== SLC25A29 (Mitochondrial basic amino acids transporter) in Homo sapiens [Q8N8R3] ==

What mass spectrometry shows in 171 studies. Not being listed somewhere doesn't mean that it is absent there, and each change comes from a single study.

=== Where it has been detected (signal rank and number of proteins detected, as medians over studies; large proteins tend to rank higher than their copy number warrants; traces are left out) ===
ovarian tumor | #440 of 6400 (1 study)
trophectoderm-like cells | #970 of 8600 (1 study)
Merkel cell carcinoma xenograft tumor (Homo sapiens with Mus musculus) | #1800 of 11000 (1 study)
blastocyst | #1600 of 5800 (1 study)
thyroid gland | #1700 of 4000 (1 study)
thyroid | #1500 of 2200 (1 study)
OMM2.3 cells | #1900 of 3300 (1 study)
MCF7 cells | #2800 of 6400 (15 studies, middle half 2400 to 3900)
cervical squamous cell carcinoma cells | #2800 of 6300 (1 study)
LX-2 cells | #3000 of 7300 (2 studies, 2800 to 3200)
KYSE-270 cells | #3200 of 8300 (1 study)
induced neurons | #3300 of 8700 (2 studies, 2700 to 4000)
proximal tubular epithelial cells | #2900 of 6400 (1 study)
embryoid bodies | #3500 of 9500 (1 study)
MAST109 cells | #3400 of 8700 (1 study)
MFM223 and MDA-MB-231 cells | #3100 of 6900 (1 study)
melanoma | #3300 of 7300 (1 study)
U937 cells | #3300 of 7300 (1 study)
endothelial colony forming cells | #3500 of 8300 (1 study)
NBL-S cells | #2400 of 3900 (1 study)
organotypic epidermis | #3200 of 6700 (1 study)
induced hepatocytes | #3100 of 5900 (1 study)
iPSC-derived dopaminergic neurons | #3800 of 8800 (1 study)
hESC-derived organoids | #3500 of 7200 (1 study)
Mast97 cells | #3800 of 8700 (1 study)
double-positive cells | #3100 of 5800 (1 study)
naive pluripotent stem cells | #2700 of 4300 (1 study)
neurons | #3200 of 5800 (1 study)
anterior lens capsule | #3200 of 5500 (1 study)
prostate cancer organoids | #3600 of 7100 (1 study)
SaOS-2 cells | #3600 of 7000 (1 study)
blood outgrowth endothelial cells | #4000 of 8300 (1 study)
UT-7 cells | #3400 of 5900 (1 study)
HMC3 cells | #4000 of 8100 (2 studies, 3500 to 4500)
induced pluripotent stem cells | #4000 of 7800 (10 studies, middle half 3400 to 4600)
MCF10A cells | #4000 of 7800 (2 studies, 1600 to 6500)
ME-1 cells | #3400 of 5800 (1 study)
mobilized peripheral blood CD34+ cells | #4200 of 8300 (1 study)
lung endothelial cells | #4200 of 8500 (1 study)
aortic endothelial cells | #4200 of 8600 (1 study)
skin tumor | #3700 of 6500 (1 study)
1321N1 cells | #4800 of 11000 (1 study)
NCI-H2030 cells | #4100 of 7900 (1 study)
iPSC-derived astrocytes | #3800 of 6900 (2 studies, 2800 to 4800)
SK-MEL-2 cells | #4200 of 8000 (1 study)
cardiac endothelial cells | #4300 of 8400 (1 study)
SW480 cells | #4200 of 7900 (5 studies, 3400 to 4900)
iPSC-derived neurons | #3900 of 6800 (4 studies, 2700 to 4000)
kidney cortex | #3700 of 6200 (1 study)
kidney endothelial cells | #4400 of 8500 (1 study)
right atrium | #3500 of 5300 (1 study)
leukemic stem/progenitor cells | #4300 of 7800 (1 study)
BT-549 cells | #4100 of 7200 (2 studies, 3900 to 4200)
liver endothelial cells | #4400 of 8400 (1 study)
BLM cells | #4300 of 7700 (1 study)
HUVEC | #4600 of 8900 (2 studies, 4400 to 4800)
Jurkat cells | #4300 of 7900 (4 studies, 3900 to 5200)
KG-1 cells | #3800 of 6000 (1 study)
Kasumi-1 cells | #3800 of 5900 (1 study)
fibroblasts | #4300 of 7600 (1 study)
prostate cancer cells | #4500 of 8400 (2 studies, 3500 to 5500)
monocyte-derived macrophages | #3500 of 5100 (2 studies, 3000 to 4000)
embryonic stem cells | #4200 of 7200 (3 studies, 4200 to 4900)
KM12C cells | #4100 of 6800 (1 study)
breast tumor | #4100 of 6700 (1 study)
differentiated neural progenitor cells | #3900 of 5900 (1 study)
ARPE-19 cells | #4600 of 8300 (1 study)
SW620 cells | #4500 of 7900 (1 study)
DAOY cells | #4200 of 7000 (1 study)
SH-SY5Y cells | #4600 of 8000 (8 studies, middle half 4200 to 5200)
PC-3 cells | #4500 of 7500 (4 studies, 2000 to 5200)
BE(2)-C cells | #4400 of 7400 (1 study)
LS180 cells | #5400 of 11000 (1 study)
brain endothelial cells | #4800 of 8500 (1 study)
HL-60 cells | #4000 of 5900 (1 study)
U2OS cells | #4400 of 7100 (2 studies, 2400 to 6500)
microglia | #4500 of 7200 (1 study)
pancreatic islets | #4400 of 6900 (1 study)
NCI-H1975 cells | #4800 of 7900 (1 study)
dermal microvascular endothelial cells | #4300 of 6500 (1 study)
T24 cells | #4700 of 7700 (2 studies, 3900 to 5600)
MDA-MB-231 cells | #4900 of 8200 (4 studies, 4100 to 6500)
LNCaP cells | #4700 of 7700 (2 studies, 3300 to 6100)
exocrine pancreas | #4400 of 6700 (1 study)
neural progenitor cells | #4400 of 6500 (2 studies, 3700 to 5100)
A549 cells | #4600 of 7300 (3 studies, 1100 to 5100)
glioblastoma cells | #4600 of 7200 (1 study)
KCNR cells | #5100 of 8700 (1 study)
T47D cells | #4500 of 6900 (1 study)
iPSC-derived cardiomyocytes | #5800 of 11000 (1 study)
KM12SM cells | #4500 of 6700 (1 study)
RKO cells | #4700 of 7000 (1 study)
SK-MEL-147 cells | #5000 of 8000 (1 study)
PANC-1 cells | #5000 of 7800 (1 study)
K562 cells | #5000 of 8100 (2 studies, 4300 to 5800)
HCT116 cells | #5100 of 8300 (4 studies, 3500 to 5700)
MIA PaCa-2 cells | #4900 of 7400 (2 studies, 3800 to 5900)
A549 cells (Homo sapiens with Influenza A virus) | #5300 of 8600 (1 study)
HAP1 cells | #5300 of 8600 (3 studies, 3800 to 5300)
HEK293 cells | #5200 of 8400 (2 studies, 3800 to 6700)
DLD-1 cells | #5500 of 9300 (2 studies, 4900 to 6200)
LPS141 cells | #5300 of 8200 (1 study)
MCF7 and T47D cells | #5000 of 7400 (1 study)
iPSC-derived neural cells | #5300 of 8300 (1 study)
Huh7 cells | #5700 of 9000 (2 studies, 4400 to 7000)
NCI-H660 cells | #5900 of 9500 (1 study)
valve interstitial cells | #5300 of 7600 (1 study)
SEM cells | #5600 of 8100 (1 study)
MDA-MB-468 cells | #6600 of 11000 (1 study)
foreskin fibroblasts | #6100 of 8800 (1 study)
iPSC-derived macrophages | #6200 of 9100 (1 study)
SK-MEL-28 cells | #7100 of 11000 (1 study)

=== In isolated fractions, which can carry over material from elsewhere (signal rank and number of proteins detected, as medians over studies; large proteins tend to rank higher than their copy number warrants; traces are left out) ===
HCT116 cells, mitochondria | #570 of 2700 (1 study)
induced pluripotent stem cells, mitochondria-enriched membranes | #660 of 3300 (1 study)
glioblastoma cells, mitochondria-associated membranes | #1700 of 7500 (1 study)

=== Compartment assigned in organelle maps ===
mitochondrion | NCI-H1568 cells, NCI-H2009 cells, NCI-H727 cells, MRC-5 cells, fibroblasts, HEK293 cells, iNeurons
mitochondrial membrane | HCC827 cells, MCF7 cells, NCI-H322 cells, U251 cells

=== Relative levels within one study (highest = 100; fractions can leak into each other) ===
bone cancer cell lines 100, thyroid cancer cells 97, central nervous system cancer cell lines 95, endometrium cancer cell lines 95, down to biliary tract cancer cell lines 29
MCF7 cells 100, LCC2 cells 99, HCC70 cells 73, HCC1187 cells 69, down to SK-BR-3 cells 41
MCF7 cells 100, MDA-MB-157 cells 73, HCC1419 cells 64, T47D cells 59, down to BT-20 cells 36
embryonic stem cells 100, embryoid bodies 66, foreskin fibroblasts 35
embryonic stem cells 100, embryoid bodies 49, foreskin fibroblasts 36
MOLT-13 cells 100, RPMI-8402 cells 82, CCRF-HSB-2 cells 81, PEER cells 81, down to HPB-ALL cells 25
KYSE-270 cells 100, COR-L24 cells 17, SU.86.86 cells 15, TT cells 9
MCF7 cells 100, SK-MEL-2 cells 27, NCI-H2030 cells 27, Jurkat cells 25, down to A431 cells 8
fractions of neural stem cells: whole 100, cytosol 96, nucleus 47
MOLM-16 cells 100, NOMO-1 cells 34, K562 cells 24
fractions of MDA-MB-231 cells: motile vesicles 100, blebbisomes 68, large extracellular vesicles 35

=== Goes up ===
1% O2 vs 20% O2 for 7 days — primary human coronary artery endothelial cells cultured for 7 days — 1.7-fold (n=5)
STM METTL3 inhibitor vs DMSO — cultured human cells — 1.4-fold (n=4)
14 days of differentiation (PBS) vs undifferentiated — human neural stem cells differentiated in culture for 14 days vs human neural stem cells in culture — 1.6-fold (n=3)
chronic heat stress 39 °C for 1 day vs 37 °C, wild type — human HEK293T cells — 2.3-fold (n=3)
chronic heat stress 39 °C for 4 days vs 37 °C, wild type — human HEK293T cells — 2.5-fold (n=3)
elesclomol with CuCl2 vs vehicle (DMSO) — human HT-1080 fibrosarcoma cells — 1.4-fold (n=3)
RSL3 vs vehicle (DMSO) — human HT-1080 fibrosarcoma cells — 1.9-fold (n=3)
Ngn2-induced neurons (18 days) vs hiPSCs — human hiPSC-derived Ngn2-induced neurons vs human hiPSCs — 1.9-fold (n=2)
day 14 of neuronal induction vs undifferentiated iPSCs — human iPSC-derived cells carrying doxycycline-inducible NGN2, cultured feeder-free — 1.6-fold (n=3)
iPSC 201B7 vs parental dermal fibroblasts — human induced pluripotent stem cells 201B7 vs human dermal fibroblasts HDF1388 in culture — quantified only in iPSC (n=3)
10 nM R1881 vs ethanol vehicle — human LNCaP cells grown in charcoal-stripped serum medium — 1.7-fold (n=3)
interleukin-4 (M2a polarisation) vs M-CSF-only control — surface proteins of human monocyte-derived macrophages differentiated in culture from CD14+ blood monocytes — 2.1-fold (n=2)
EZH2 inhibitor vs DMSO — human OCI-Ly18 diffuse large B cell lymphoma cells — quantified only in EZH2 inhibitor (n=4)
DOT1L inhibitor plus EZH2 inhibitor vs DMSO — human OCI-Ly18 diffuse large B cell lymphoma cells — quantified only in Combination (n=4)
RMC-7977 (168 h) vs DMSO — human PANC-1 pancreatic cancer cells — 1.5-fold (n=3)
PC3 prostate cancer cells vs benign RWPE-1 cells, both in MEM — human PC3 prostate cancer cells vs human RWPE-1 benign prostate epithelial cells — 1.9-fold (n=3)
temozolomide for 10 days vs untreated — human U251 glioblastoma cells under continuous temozolomide treatment — 1.5-fold (n=5)
temozolomide for 13 days vs untreated — human U251 glioblastoma cells under continuous temozolomide treatment — 1.5-fold (n=5)
1 nM R1881 for 28 h vs DMSO — human VCaP prostate cancer cells after 2 days in hormone-deprived medium — 1.6-fold (n=3)
TA shRNA knockdown vs no knockdown, both with doxycycline for 9 days — human WaGa Merkel cell carcinoma cells — 2.4-fold (n=3)

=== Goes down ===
SARS-CoV-2 infection (24 h) vs mock — human Calu-3 cells — 1.7-fold (n=3)
differentiated cells vs stem cells — differentiated epithelial cells of human colon organoids grown in vitro vs stem cells of human colon organoids grown in vitro — 1.6-fold (n=3)
covalent PIN1 inhibitor CL41 vs DMSO — cultured human cells — 1.3-fold (n=2)
FBL knockdown vs scrambled control, 96 h — cultured human cells — 1.3-fold (n=3)
embryoid body differentiation vs undifferentiated stem cells — embryoid bodies differentiated from human H9 embryonic stem cells vs human H9 embryonic stem cells — 1.5-fold (n=3)
embryoid body differentiation vs undifferentiated stem cells — embryoid bodies differentiated from human HS980 embryonic stem cells vs human HS980 embryonic stem cells — 2-fold (n=3)
5 µM FRB44 vs untreated — patient-derived GNS166 glioma stem cells cultured as adherent neural stem cell cultures — 1.6-fold (n=4)
5 µM FRB56 vs untreated — patient-derived GNS166 glioma stem cells cultured as adherent neural stem cell cultures — 1.8-fold (n=4)
BRG1 knockout after 8 months vs early time point — human HCT116 colorectal cancer cells — 1.5-fold (n=2)
chronic heat stress 39 °C for 1 day vs 37 °C, Hsp90α knockout — human HEK293T cells — 1.5-fold (n=3)
PNPLA3-I148M vs wild-type PNPLA3 — human Hep3B hepatoma cells with endogenous PNPLA3 (HiBiT-tagged) — 1.4-fold (n=8)
PNPLA3-I148M vs wild-type PNPLA3, both treated with oleic acid for 16 h — human Hep3B hepatoma cells with endogenous PNPLA3 (HiBiT-tagged) — 1.3-fold (n=8)
narciclasine (24 h) vs DMSO — human HMC3 microglial cells — 1.8-fold (n=3)
PHD2 and GSTP1 double knockout vs control — human HT29 colorectal cancer cells — 1.8-fold (n=3)
10 mM FAC vs untreated — human Huh7 hepatoma cells — 1.5-fold (n=4)
induced hepatocytes vs iPSCs, both control — induced hepatocytes differentiated from human iPSCs in culture vs human induced pluripotent stem cells — 1.8-fold (n=5)
day 17 of differentiation vs day 0 — human induced pluripotent stem cells differentiated into keratinocytes in culture — 1.5-fold (n=5)
day 28 of neuronal differentiation vs undifferentiated iPSCs — human KOLF2.1J iPSCs differentiated into neurons in culture — 2.4-fold (n=5)
compound T (48 h) vs DMSO — human LNCaP cells — 1.6-fold (n=3)
doxycycline-induced CDS2 knockout vs DMSO vehicle — human OMM2.5 uveal melanoma cells expressing Cas9 with a doxycycline-inducible CDS2 sgRNA — 1.5-fold (n=3)
compound T (48 h) vs DMSO — human PC3 cells — 1.7-fold (n=3)
β-boswellic acid (50 µM, 48 h) vs untreated — human PC-3 prostate cancer cells — 2.4-fold (n=3)
12 h after enzymatic dissociation vs undissociated monolayer — human induced pluripotent stem cell-derived retinal pigment epithelium monolayers — 1.4-fold (n=3)
8 days vs 0 min of differentiation — human pluripotent stem cells differentiating into cerebral organoids — 1.5-fold (n=4)
SW620 vs SW480 cells — human SW620 colorectal adenocarcinoma cells vs human SW480 colorectal adenocarcinoma cells — 2.1-fold (n=3)
2% DMSO vs N2B27 medium without DMSO — human naive pluripotent stem cells differentiated in 2D culture toward trophectoderm — 1.7-fold
DON vs untreated — human U1 promonocytic cells latently infected with HIV-1 — 1.6-fold (n=3)
DON plus prostratin vs untreated — human U1 promonocytic cells latently infected with HIV-1 — 1.6-fold (n=3)

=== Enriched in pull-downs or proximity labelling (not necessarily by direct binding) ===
3xFLAG-AMBRA1 pull-down vs 3xFLAG alone — anti-FLAG pull-downs from human BT-12 atypical teratoid rhabdoid tumor cells — quantified only in BT12 AMBRA1 (n=5)
wild-type envelope pull-down vs control pull-down — anti-FLAG pull-downs from human HaCaT keratinocytes expressing FLAG-tagged dengue virus envelope protein — quantified only in HaCaT WT E (n=3)
E273T envelope pull-down vs control pull-down — anti-FLAG pull-downs from human HaCaT keratinocytes expressing FLAG-tagged dengue virus envelope protein — quantified only in HaCaT E273T (n=3)
wild-type envelope pull-down vs control pull-down — anti-FLAG pull-downs from human Huh7 cells expressing FLAG-tagged dengue virus envelope protein — quantified only in Huh7 WT E (n=3)
E273T envelope pull-down vs control pull-down — anti-FLAG pull-downs from human Huh7 cells expressing FLAG-tagged dengue virus envelope protein — quantified only in Huh7 E273T (n=3)
miniTurbo-mCherry-p62 proximity labelling vs mCherry-p62 without miniTurbo — streptavidin pull-downs of biotinylated proteins from human RPE1 cells stably expressing mCherry-p62 — 2.2-fold (n=4)

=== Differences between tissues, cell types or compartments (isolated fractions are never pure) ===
membrane/organelle fraction vs cytosol, resting cells — Homo sapiens CD4+ T cells — 2.3-fold higher (n=3)
foreskin fibroblasts vs H9 embryonic stem cells — Homo sapiens — 2.9-fold lower (n=3)
foreskin fibroblasts vs HS980 embryonic stem cells — Homo sapiens — 2.8-fold lower (n=3)
hiPS cells vs HEK293 cells, both carrying inducible KRAB-dCas9 — Homo sapiens — 12-fold higher (n=3)
nucleus vs whole cell input — human neural stem cells — 2.2-fold lower (n=4)